PI 18:0_22:3

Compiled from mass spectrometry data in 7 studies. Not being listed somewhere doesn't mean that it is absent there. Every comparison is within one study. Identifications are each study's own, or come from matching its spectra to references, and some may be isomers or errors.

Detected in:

17CM98 cells (Canis lupus familiaris)  1 study
Abram cells (Canis lupus familiaris)  1 study
Bliley cells (Canis lupus familiaris)  1 study
C2 cells (Canis lupus familiaris)  1 study
CML10C2 cells (Canis lupus familiaris)  1 study
CML6M cells (Canis lupus familiaris)  1 study
CMT12 cells (Canis lupus familiaris)  1 study
CMT27 cells (Canis lupus familiaris)  1 study
CTAC cells (Canis lupus familiaris)  1 study
D17 cells (Canis lupus familiaris)  1 study
DH82 cells (Canis lupus familiaris)  1 study
Gracie cells (Canis lupus familiaris)  1 study
HMPOS cells (Canis lupus familiaris)  1 study
Jones cells (Canis lupus familiaris)  1 study
McKinley cells (Canis lupus familiaris)  1 study
Moresco cells (Canis lupus familiaris)  1 study
OSA8 cells (Canis lupus familiaris)  1 study
PARKS cells (Canis lupus familiaris)  1 study
SB cells (Canis lupus familiaris)  1 study
STSA-1 cells (Canis lupus familiaris)  1 study
Tyler1 cells (Canis lupus familiaris)  1 study
Tyler2 cells (Canis lupus familiaris)  1 study
Yamane cells (Canis lupus familiaris)  1 study
A549 cells (Homo sapiens)  1 study
A549 cells (Homo sapiens with Rickettsia parkeri)  1 study
MIA PaCa-2 cells (Homo sapiens)  1 study
RCC4 cells (Homo sapiens)  1 study
heart (Mus musculus)  1 study
bone marrow-derived macrophages (Mus musculus)  1 study

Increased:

LPS plus IFNγ vs untreated [bone marrow-derived macrophages from mice]: 2.9x (n=4)
GNB1 siRNA knockdown vs negative control siRNA [differentiated human subcutaneous adipocytes from cultured primary preadipocytes]: 1.6x (n=3)